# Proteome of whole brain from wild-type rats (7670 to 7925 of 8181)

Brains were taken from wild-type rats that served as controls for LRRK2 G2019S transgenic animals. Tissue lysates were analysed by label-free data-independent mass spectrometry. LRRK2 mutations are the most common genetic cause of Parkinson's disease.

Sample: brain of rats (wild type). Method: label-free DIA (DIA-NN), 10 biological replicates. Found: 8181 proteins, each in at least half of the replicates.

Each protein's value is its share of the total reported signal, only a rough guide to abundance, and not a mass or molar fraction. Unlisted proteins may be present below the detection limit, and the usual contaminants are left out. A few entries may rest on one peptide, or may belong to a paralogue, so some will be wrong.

Symbol	Description	Share (ppm)	Detected in
Wdr75	WD repeat-containing protein 75	1.5	7/10
Cep250	Centrosomal protein 250	1.5	10/10
Wdr83	WD repeat domain-containing protein 83	1.5	8/10
Fermt3	FERM domain containing kindlin 3	1.5	10/10
Ncoa2	Nuclear receptor coactivator 2	1.5	10/10
Rtn2	Reticulon-2	1.5	5/10
Folr1	Folate receptor alpha	1.5	10/10
Zkscan1	Zinc finger protein with KRAB and SCAN domains 1	1.5	9/10
Xaf1	XIAP associated factor 1	1.4	10/10
Q5RKH3	Uncharacterized protein KIAA1143 homolog	1.4	8/10
Piezo1	Piezo-type mechanosensitive ion channel component 1	1.4	7/10
Dhx32	Putative pre-mRNA-splicing factor ATP-dependent RNA helicase DHX32	1.4	9/10
Selenos	Selenoprotein S	1.4	10/10
Epn3	Epsin-3	1.4	10/10
Klhdc10	Kelch domain-containing protein 10	1.4	5/10
Nfx1	Transcriptional repressor NF-X1	1.4	10/10
Med14	Mediator of RNA polymerase II transcription subunit 14	1.4	10/10
Ralgapa2	Ral GTPase-activating protein subunit alpha-2	1.4	10/10
Clock	Circadian locomoter output cycles protein kaput	1.4	10/10
Serp2	Stress-associated endoplasmic reticulum protein	1.4	10/10
Cbx6	Chromobox 6	1.4	9/10
Lrrk2	non-specific serine/threonine protein kinase	1.4	5/10
Pex16	Peroxisomal membrane protein PEX16	1.4	10/10
Fam135b	Family with sequence similarity 135, member B	1.4	10/10
Fam118a	Family with sequence similarity 118, member A	1.4	10/10
Suco	SUN domain-containing ossification factor	1.4	10/10
Kdm5a	[histone H3]-trimethyl-L-lysine(4) demethylase	1.4	10/10
Odf2	Outer dense fiber protein 2	1.4	10/10
Srxn1	Sulfiredoxin-1	1.4	7/10
Pecam1	Platelet endothelial cell adhesion molecule	1.4	8/10
Trex1	exodeoxyribonuclease III	1.4	9/10
Prkdc	DNA-dependent protein kinase catalytic subunit	1.4	10/10
Chac2	Putative glutathione-specific gamma-glutamylcyclotransferase 2	1.4	9/10
Sh3rf1	E3 ubiquitin-protein ligase SH3RF1	1.4	10/10
Tgfbr1	TGF-beta receptor type-1	1.4	10/10
Gtf2h1	General transcription factor IIH subunit 1	1.4	10/10
Myt1l	Myelin transcription factor 1-like protein	1.4	10/10
Chad	Chondroadherin	1.4	8/10
Mad2l1bp		1.4	9/10
Emg1	18S rRNA (pseudouridine(1248)-N1)-methyltransferase	1.4	6/10
Rwdd2a	RWD domain containing 2A	1.4	10/10
Cyp2u1	Cytochrome P450 2U1	1.4	10/10
Smg6	Telomerase-binding protein EST1A	1.4	10/10
Pex13	Peroxisomal membrane protein PEX13	1.4	10/10
Tango6	Transport and golgi organization 6 homolog	1.4	10/10
Trps1	Zinc finger transcription factor Trps1	1.4	10/10
Rnaseh2c	Ribonuclease H2, subunit C	1.4	10/10
Fbxw17	F-box and WD-40 domain protein 17	1.4	9/10
Rab43	Ras-related protein Rab-43	1.4	9/10
Zcchc24	Zinc finger CCHC-type containing 24	1.4	10/10
Zfyve26	Zinc finger FYVE domain-containing protein 26	1.4	9/10
Rffl	E3 ubiquitin-protein ligase rififylin	1.3	10/10
Pik3ip1	Phosphoinositide-3-kinase-interacting protein 1	1.3	9/10
Entpd4	Ectonucleoside triphosphate diphosphohydrolase 4	1.3	6/10
Asnsd1	Asparagine synthetase domain-containing protein 1	1.3	9/10
Rbbp6	RB binding protein 6, ubiquitin ligase	1.3	10/10
Casp1	Caspase-1	1.3	9/10
Rft1	Protein RFT1 homolog	1.3	10/10
Ripk2	Receptor-interacting serine/threonine-protein kinase 2	1.3	7/10
Luzp2	Leucine zipper protein 2	1.3	10/10
Slc39a14	Metal cation symporter ZIP14	1.3	8/10
Nkap	NF-kappa-B-activating protein	1.3	9/10
Cox19	Cytochrome c oxidase assembly protein COX19	1.3	10/10
Tti2	TELO2-interacting protein 2	1.3	10/10
Ankrd52	Ankyrin repeat domain 52	1.3	10/10
Cutc	Copper homeostasis protein cutC homolog	1.3	8/10
Nfkb2		1.3	8/10
Heatr5a	HEAT repeat containing 5A	1.3	10/10
Dennd6b	DENN domain containing 6B	1.3	9/10
Slc36a1	Proton-coupled amino acid transporter 1	1.3	10/10
N6amt1	Methyltransferase HEMK2	1.3	10/10
Wdr55	WD repeat-containing protein 55	1.3	10/10
Carns1	Carnosine synthase 1	1.3	10/10
Etfrf1	Electron transfer flavoprotein regulatory factor 1	1.3	10/10
Hgh1	Protein HGH1 homolog	1.3	8/10
Taf7	TATA-box binding protein associated factor 7	1.3	10/10
Fam193a	Family with sequence similarity 193, member A	1.3	6/10
Acsm5	Acyl-coenzyme A synthetase ACSM5, mitochondrial	1.3	8/10
Sox2		1.3	7/10
Crlf2	Cytokine receptor-like factor 2	1.3	10/10
Morc2	MORC family CW-type zinc finger 2	1.3	10/10
Tbc1d32	Protein broad-minded	1.3	10/10
Ppp1r3e	Protein phosphatase 1 regulatory subunit 3E	1.3	5/10
Dnaaf2	Protein kintoun	1.3	10/10
Snx29	Sorting nexin 29	1.3	9/10
Rpp25	Ribonuclease P protein subunit p25	1.3	10/10
Fas	Tumor necrosis factor receptor superfamily member 6	1.3	10/10
Phlda1	Pleckstrin homology-like domain family A member 1	1.3	9/10
Gnl3l	G protein nucleolar 3 like	1.3	8/10
S100g	Protein S100-G	1.3	9/10
Eci3	Enoyl-CoA delta isomerase 2	1.3	8/10
Csf1r	receptor protein-tyrosine kinase	1.3	9/10
Mettl16	U6 small nuclear RNA (adenine-(43)-N(6))-methyltransferase	1.3	10/10
Kcnq5	Potassium voltage-gated channel subfamily Q member 5	1.3	10/10
Dhrs3		1.3	8/10
Trmt2a		1.3	10/10
Rpusd4	Pseudouridylate synthase RPUSD4, mitochondrial	1.2	10/10
Wdcp	WD repeat and coiled-coil-containing protein	1.2	10/10
Hsf1	Heat shock transcription factor 1	1.2	10/10
Tmem200c	Transmembrane protein 200C	1.2	10/10
Hsf2bp	Heat shock transcription factor 2 binding protein	1.2	9/10
Eya3	Eyes absent homolog	1.2	10/10
Bbs5		1.2	7/10
Usp38	ubiquitinyl hydrolase 1	1.2	8/10
Dennd1b	DENN domain containing 1B	1.2	10/10
Ltbr	Lymphotoxin B receptor	1.2	10/10
Ptp4a3	Protein tyrosine phosphatase type IVA 3	1.2	9/10
Alg1	Chitobiosyldiphosphodolichol beta-mannosyltransferase	1.2	5/10
Olig1	Oligodendrocyte transcription factor 1	1.2	9/10
Samd12		1.2	10/10
Wwp2		1.2	10/10
Abhd8	Protein ABHD8	1.2	10/10
Arhgap22	Rho GTPase activating protein 22	1.2	10/10
Lrrc24	Leucine-rich repeat-containing protein 24	1.2	10/10
Hao2	2-Hydroxyacid oxidase 2	1.2	8/10
Mknk1	MAP kinase-interacting serine/threonine-protein kinase 1	1.2	10/10
Nxph1	Neurexophilin-1	1.2	9/10
Syt14	Synaptotagmin 14	1.2	10/10
Cacna1d	Voltage-dependent L-type calcium channel subunit alpha-1D	1.2	10/10
Tefm	Transcription elongation factor, mitochondrial	1.2	9/10
Cfap300	Cilia- and flagella-associated protein 300	1.2	9/10
Lrrc45		1.2	5/10
Cdc42se2	CDC42 small effector protein 2	1.2	10/10
Rsrc2	Arginine/serine-rich coiled-coil protein 2	1.2	10/10
Cyp4f1	Cytochrome P450 4F1	1.2	10/10
Adap2	Arf-GAP with dual PH domain-containing protein 2	1.2	9/10
St7l	Suppressor of tumorigenicity 7 protein-like	1.2	9/10
Rpp40	Ribonuclease P protein subunit p40	1.2	10/10
Htr2a	5-hydroxytryptamine receptor 2A	1.2	10/10
Art4	NAD(P)(+)--arginine ADP-ribosyltransferase	1.2	10/10
Gas2	Growth arrest-specific protein 2	1.2	9/10
Casq2	Calsequestrin-2	1.2	9/10
Lipt2	Octanoyl-[acyl-carrier-protein]:protein N-octanoyltransferase LIPT2, mitochondrial	1.2	10/10
Zfp280c	Zinc finger protein 280C	1.2	10/10
Usp29	Ubiquitin carboxyl-terminal hydrolase	1.2	10/10
Trpc4	Short transient receptor potential channel 4	1.2	10/10
C9	Complement component C9	1.2	10/10
Pias1		1.2	10/10
Entrep2	Endosomal transmembrane epsin interactor 2	1.2	10/10
Ldb3	LIM domain binding 3	1.2	9/10
Fkbp7		1.1	10/10
Fndc5	Fibronectin type III domain-containing protein 5	1.1	10/10
Rif1	Replication timing regulatory factor 1	1.1	10/10
Chmp4c	Charged multivesicular body protein 4c	1.1	9/10
Dgcr6	DiGeorge syndrome critical region gene 6	1.1	10/10
Fgd2	FYVE, RhoGEF and PH domain containing 2	1.1	9/10
Ctsd	Cathepsin D	1.1	9/10
A0A0G2K7E8		1.1	8/10
Eef1akmt2	EEF1A lysine methyltransferase 2	1.1	8/10
Mphosph10	U3 small nucleolar ribonucleoprotein protein MPP10	1.1	10/10
Bbip1	BBSome interacting protein 1	1.1	9/10
P3h1	Prolyl 3-hydroxylase 1	1.1	10/10
Clk3	Dual specificity protein kinase CLK3	1.1	9/10
Sh3rf3	RING-type E3 ubiquitin transferase	1.1	8/10
Drosha	Ribonuclease 3	1.1	10/10
Ddx41		1.1	9/10
Phf1	PHD finger protein 1	1.1	10/10
Katnip	Katanin interacting protein	1.1	10/10
Rfc3	Replication factor C subunit 3	1.1	10/10
Trerf1	Transcriptional regulating factor 1	1.1	9/10
Unc5d	Netrin receptor UNC5D	1.1	10/10
Kank3	Ankyrin repeat domain 47 (Predicted)	1.1	8/10
Pex2	Peroxisome biogenesis factor 2	1.1	7/10
Plcb2	1-phosphatidylinositol 4,5-bisphosphate phosphodiesterase beta-2	1.1	6/10
Lrig2	Leucine-rich repeats and immunoglobulin-like domains protein 2	1.1	10/10
Dmgdh	Dimethylglycine dehydrogenase, mitochondrial	1.1	10/10
Spef2	Sperm flagellar protein 2	1.1	10/10
Slc1a5	Neutral amino acid transporter B(0)	1.1	10/10
Slc35b1	Solute carrier family 35 member B1	1.1	9/10
Usp40	Ubiquitin carboxyl-terminal hydrolase 40	1.1	10/10
Gtf2h2	General transcription factor IIH subunit 2	1.1	9/10
Zc3h12b	Zinc finger CCCH-type containing 12B	1.1	9/10
Rps6kb2	non-specific serine/threonine protein kinase	1.1	10/10
Haao	3-hydroxyanthranilate 3,4-dioxygenase	1.1	5/10
Paat	ATPase PAAT	1.1	10/10
Zfp703	Zinc finger protein 703	1.1	9/10
Cactin	Splicing factor Cactin	1.1	9/10
Bap1	Ubiquitin carboxyl-terminal hydrolase BAP1	1.1	6/10
Qsox1	Sulfhydryl oxidase 1	1.1	10/10
Chst10	Carbohydrate sulfotransferase 10	1.1	7/10
Per1	Period circadian protein homolog 1	1.1	10/10
Tmem179	Transmembrane protein 179	1	9/10
Hyal2	Hyaluronidase-2	1	10/10
Atp23	Mitochondrial inner membrane protease ATP23	1	10/10
Tnn	Tenascin-N	1	7/10
Bloc1s6	Biogenesis of lysosome-related organelles complex 1 subunit 6	1	10/10
Map1	T-kininogen 1	1	8/10
Axl	Tyrosine-protein kinase receptor UFO	1	10/10
Chka	Choline kinase alpha	1	7/10
Slc7a4	Solute carrier family 7, member 4	1	10/10
Exph5	Exophilin 5	1	10/10
Cdkn2aipnl	CDKN2AIP N-terminal-like protein	1	9/10
Mical2	[F-actin]-monooxygenase MICAL2	1	9/10
Myl4	Myosin light chain 4	1	8/10
Mfhas1	Multifunctional ROCO family signaling regulator 1	1	10/10
Pcnx1	Pecanex-like protein 1	1	8/10
Ift122	Intraflagellar transport protein 122 homolog	1	10/10
Kpna2	Importin subunit alpha	1	10/10
Pan2	PAN2-PAN3 deadenylation complex catalytic subunit Pan2	1	10/10
Dock2	Dedicator of cytokinesis 2	1	9/10
Kiaa0825	KIAA0825 homolog	1	9/10
Alg6	Dolichyl pyrophosphate Man9GlcNAc2 alpha-1,3-glucosyltransferase	1	10/10
Pex10	Peroxisome biogenesis factor 10	1	8/10
Hexim2		1	6/10
B3galt2		1	9/10
Ing1	Inhibitor of growth family, member 1	1	9/10
Chrnb2	Neuronal acetylcholine receptor subunit beta-2	0.99	10/10
Pign	GPI ethanolamine phosphate transferase 1	0.99	10/10
Tmub2	Transmembrane and ubiquitin-like domain-containing protein 2	0.99	9/10
Hmgxb4	High mobility group protein 2-like 1	0.99	10/10
Dapk2	Death-associated protein kinase 2	0.99	10/10
Tatdn2	TatD DNase domain containing 2	0.99	8/10
Tmem50b		0.99	10/10
Celf6	CUGBP, Elav-like family member 6	0.98	7/10
Nwd1	SIN3 transcription regulator family member B	0.98	10/10
Leng9		0.98	9/10
Suds3	SDS3 homolog, SIN3A corepressor complex component	0.98	6/10
Thap12	THAP domain containing 12	0.97	9/10
Pawr	PRKC apoptosis WT1 regulator protein	0.97	9/10
Bloc1s5	Biogenesis of lysosome-related organelles complex 1 subunit 5	0.97	8/10
Mettl1	tRNA (guanine-N(7)-)-methyltransferase	0.97	10/10
Zdhhc24	Probable palmitoyltransferase ZDHHC24	0.97	9/10
LOC100911674		0.97	7/10
Aimp2		0.97	10/10
Nacc2	Nucleus accumbens-associated protein 2	0.97	7/10
Fzd3	Frizzled class receptor 3	0.96	10/10
Nsmce4a	Non-structural maintenance of chromosomes element 4	0.96	9/10
Rpgr	X-linked retinitis pigmentosa GTPase regulator	0.96	10/10
Arel1	Apoptosis-resistant E3 ubiquitin protein ligase 1	0.96	6/10
Tasor	Transcription activation suppressor	0.95	10/10
Jtb	Protein JTB	0.95	10/10
Cep68	Centrosomal protein of 68 kDa	0.95	10/10
Itgb4	Integrin beta-4	0.95	7/10
Trpc6	Transient receptor potential Ca2+ channel 6A	0.94	10/10
Paqr7	Progestin and adipoQ receptor family member 7	0.94	9/10
Flt1	Vascular endothelial growth factor receptor 1	0.94	10/10
Rab40b	small monomeric GTPase	0.93	8/10
Mrtfa	Myocardin related transcription factor A	0.93	9/10
Npr1	Atrial natriuretic peptide receptor 1	0.92	10/10
Mfsd5	Molybdate-anion transporter	0.92	10/10
Ric8b	Chaperone Ric-8B	0.92	6/10
Ttc17	Tetratricopeptide repeat protein 17	0.92	10/10
Slc26a2	Sulfate transporter	0.92	7/10
Thbd	Thrombomodulin	0.91	10/10
Foxn3	Forkhead box protein N3	0.91	10/10
Usb1	U6 snRNA phosphodiesterase 1	0.9	9/10
Tpbgl		0.9	10/10
Rpap2	RNA polymerase II subunit B1 CTD phosphatase Rpap2	0.9	9/10
Tmem125	Transmembrane protein 125	0.89	8/10
Esf1	ESF1 homolog	0.89	9/10
Lrrc14	Leucine-rich repeat-containing protein 14	0.89	8/10
Hdac8	Histone deacetylase 8	0.89	7/10
Tap1	Antigen peptide transporter 1	0.89	8/10
Pde1c		0.88	5/10
Zdbf2	Zinc finger, DBF-type containing 2	0.88	10/10
Tbc1d8	TBC1 domain family, member 8	0.88	10/10